Phosphorylation sites in human OE19 oesophageal adenocarcinoma cells after 2 h of lapatinib versus vehicle

OE19 cells come from a human oesophageal adenocarcinoma and carry an amplified ERBB2 gene, so their growth signalling depends heavily on this receptor tyrosine kinase. Cells were treated for 2 h with 500 nM lapatinib, a small-molecule inhibitor of the EGFR and ERBB2 kinases, or with DMSO vehicle. Phosphopeptides were enriched on titanium dioxide and compared between conditions using SILAC labelling, which captures the immediate signalling response before large changes in protein levels.

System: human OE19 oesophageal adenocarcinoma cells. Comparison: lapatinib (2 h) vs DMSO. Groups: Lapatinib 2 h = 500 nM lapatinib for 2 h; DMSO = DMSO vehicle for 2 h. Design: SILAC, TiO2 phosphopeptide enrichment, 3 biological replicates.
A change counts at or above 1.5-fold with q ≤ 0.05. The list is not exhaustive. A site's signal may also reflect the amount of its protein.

Of 4230 phosphorylation sites compared, 15 were higher and 17 lower in “Lapatinib 2 h” than in “DMSO”.

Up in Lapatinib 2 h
EIF5B S186 (Eukaryotic translation initiation factor 5B) [A0A087WUT6]: 36x, 2/2 agree, q=0.01; DCUN1D3 S17 and/or S25 (DCN1-like protein 3) [Q8IWE4]: 18x, 2/2 agree, q=0.02; REEP3 S152 (Receptor expression-enhancing protein 3) [Q6NUK4]: 14x, 2/2 agree, q=0.03; DNAJC1 S479 and/or S480 (DnaJ homolog subfamily C member 1) [Q96KC8]: 11x, 3/3 agree, q=0.01; ARHGAP12 T231 and/or S240 (Rho GTPase-activating protein 12) [Q8IWW6]: 11x, 2/2 agree, q=0.04; UTP18 S210 (U3 small nucleolar RNA-associated protein 18 homolog) [Q9Y5J1]: 10x, 2/2 agree, q=0.04; SLC20A2 S324 (Sodium-dependent phosphate transporter 2) [Q08357]: 9.3x, 2/2 agree, q=0.04; PI4K2A S47 (Phosphatidylinositol 4-kinase type 2-alpha) [Q9BTU6]: 8.2x, 2/2 agree, q=0.05; MAP2K7 S403 (Dual specificity mitogen-activated protein kinase kinase 7) [O14733]: 7.1x, 2/2 agree, q=0.04; PSMD1 S315 (26S proteasome non-ATPase regulatory subunit 1) [Q99460]: 6.8x, 3/3 agree, q=0.03; DST S3968 (Dystonin) [Q03001]: 6.7x, 3/3 agree, q=0.04; PSMD1 T311 (26S proteasome non-ATPase regulatory subunit 1) [Q99460]: 6.6x, 3/3 agree, q=0.03; ERBB2 S1051 (Receptor tyrosine-protein kinase erbB-2) [P04626]: 4.9x, 3/3 agree, q=0.04; PLEKHA7 S867 (Pleckstrin homology domain-containing family A member 7) [Q6IQ23]: 4.4x, 3/3 agree, q=0.04; ALDH3A1 S5 (Aldehyde dehydrogenase, dimeric NADP-preferring) [P30838]: 3.5x, 3/3 agree, q=0.05.

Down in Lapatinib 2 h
RPS6 S235 (Small ribosomal subunit protein eS6) [P62753]: 22x, 3/3 agree, q=0.01; ERF T526 (ETS domain-containing transcription factor ERF) [P50548]: 18x, 3/3 agree, q=0.04; RPS6 S240 (Small ribosomal subunit protein eS6) [P62753]: 13x, 3/3 agree, q=0.02; MBLAC2 T259 and/or S264 and/or S267 (Acyl-coenzyme A thioesterase MBLAC2) [Q68D91]: 13x, 3/3 agree, q=0.03; MLLT4 S1756 (Afadin) [A8MQ02]: 10x, 3/3 agree, q=0.02; USP8 S716 (Ubiquitin carboxyl-terminal hydrolase 8) [P40818]: 8.9x, 3/3 agree, q=0.04; ERBB2 S998 (Receptor tyrosine-protein kinase erbB-2) [P04626]: 8.7x, 3/3 agree, q=0.02; TBC1D4 S666 (TBC1 domain family member 4) [O60343]: 7.1x, 3/3 agree, q=0.04; PALLD S893 (Palladin) [Q8WX93]: 6.9x, 3/3 agree, q=0.03; KIF4A S801 (Chromosome-associated kinesin KIF4A) [O95239]: 6.3x, 3/3 agree, q=0.04; AHNAK S135 (Neuroblast differentiation-associated protein AHNAK) [Q09666]: 6.1x, 3/3 agree, q=0.04; HDGFL2 S454 (Hepatoma-derived growth factor-related protein 2) [Q7Z4V5]: 5.8x, 3/3 agree, q=0.04; GRAMD1C S295 (GRAM domain-containing protein 1C) [Q8IYS0]: 5.7x, 3/3 agree, q=0.04; TBC1D4 S569 (TBC1 domain family member 4) [O60343]: 5.5x, 3/3 agree, q=0.04; EPHA2 S897 (Ephrin type-A receptor 2) [P29317]: 5.5x, 3/3 agree, q=0.04; TBC1D4 S588 (TBC1 domain family member 4) [O60343]: 5.5x, 3/3 agree, q=0.04.
AKT1S1 T246 (Proline-rich AKT1 substrate 1) [Q96B36]: 5.3x, 3/3 agree, q=0.04.

Several well-known downstream readouts of ERBB2 signalling lose phosphorylation: RPS6 S235 and S240 (mTOR–S6 kinase sites), ERF T526 (an ERK site), and AKT1S1 T246 and TBC1D4 S588 (AKT sites), along with TBC1D4 S569 and S666. Site-level values are not corrected for protein abundance.